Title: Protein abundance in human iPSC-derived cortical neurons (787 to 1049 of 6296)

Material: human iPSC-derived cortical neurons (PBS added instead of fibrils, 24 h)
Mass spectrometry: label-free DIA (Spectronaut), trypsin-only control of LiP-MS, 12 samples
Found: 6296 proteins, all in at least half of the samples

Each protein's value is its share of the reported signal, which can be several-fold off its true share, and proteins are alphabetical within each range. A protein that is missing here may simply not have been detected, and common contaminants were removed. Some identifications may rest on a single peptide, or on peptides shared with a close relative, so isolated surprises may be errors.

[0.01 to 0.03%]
ACSL3
ACTG1
ACTL6B
ACTN4
ACTR2
AFDN
AHSA1
AK1
AK2
ALDH5A1
AP2A1
AP2M1
APRT
ARCN1
ARGLU1
ARL6IP1
ARPC5
ATP1A1
ATP1B1
ATP1B3
ATP2A2
ATP2B4
ATP5F1EP2
ATP5ME
ATP6V1A
BACC1
BAG6
BCAT1
BZW1
CALB1
CAPRIN1
CARM1
CCAR1
CCDC6
CDC37
CELF1
CHMP4B
CHTOP
CKAP5
CLNS1A
CMBL
CNPY2
COX4I1
COX5A
COX5B
COX7A2
CPSF6
CPSF7
CRABP2
CRYZ
CSDE1
CTNNA2
CTNNB1
CTNND1
CTPS1
CTTN
DAZAP1
DCC
DCTN1
DDB1
DDT
DDX18
DDX19A
DECR1
DLST
DNAJA2
DTD1
DYNC1LI1
DYNC1LI2
EDF1
EEF1E1
EIF1B
EIF3A
EIF3B
EIF3E
EIF3J
EIF3L
EIF4B
EIF4EBP1
EIF4G2
EIF5
EPRS1
ERLIN2
FARSA
FBL
FHL1
FUBP3
G3BP1
GATAD2B
GET3
GLG1
GMPS
GNAO1
GPC2
GSS
H3-3A
HACD3
HADHA
HARS1
HARS2
HCFC1
HDGFL3
HK1
HMGA2
HNRNPH2
HSDL1
IARS1
IPO9
KLC4
KPNA1
KPNA3
LAMA5
LAMP1
LRRC47
LSM2
LSM4
LSM6
LSS
LTA4H
MAP6
MAP7D1
MAT2B
MCM2
MCM4
MCM6
MEST
MLEC
MOGS
MSH2
MTHFD1L
MTPN
MVD
MYG1
NAA15
NDUFA4
NIPSNAP2
NLRP13
NME6
NOLC1
NOP56
NOP58
NOVA1
NUDT10
NUMA1
NUP93
OSTC
OXSR1
P4HA1
PABPC4
PAK2
PALM
PCBP3
PDCD5
PDHB
PEDS1
PFAS
PFDN4
PFDN5
PFKP
PGRMC2
PLEC
PLIN3
PMM1
POLI
POR
PPME1
PPP1R9A
PPP6R1
PRKACA
PRPF40A
PRPSAP2
PSMA2
PSMB2
PSMB7
PSMC3
PSMC4
PSMD3
PSMD4
PSMD6
PSMD7
PSME1
PYGB
RAB10
RAB18
RAB4A
RAB5A
RAB6A
RAB8B
RANBP6
RBM12
RBM14
RBM3
RCC1
RDH11
RECQL5
RFTN2
RHOG
RIDA
RNF213
RNPS1
RO60
RPA1
RPS27
RPS29
RRM1
SAE1
SAR1A
SEC23A
SEC31A
SEC61G
SELENOH
SF3A1
SF3B6
SH3GL1
SLC25A4
SLC2A1
SMARCA5
SMARCE1
SMU1
SNRNP200
SNRPF
SPTAN1
SRM
SRRT
SRSF11
SSR4
STRAP
STX12
STX7
SUCLG1
TAGLN2
TARS1
TCEA1
TFG
TIA1
TKFC
TMED10
TMED2
TMX1
TNPO2
TOMM22
TP53BP1
TPBG
TRAP1
TRMT6
U2SURP
UBE2D3/UBE2D2
UBE2L3
UBE2M
UBQLN2
UGDH
UGGT1
UGP2
UQCRC1
USO1
USP39
USP7
VMA21
WARS1
XPO1
ZNF207
ZNF428
ZNF512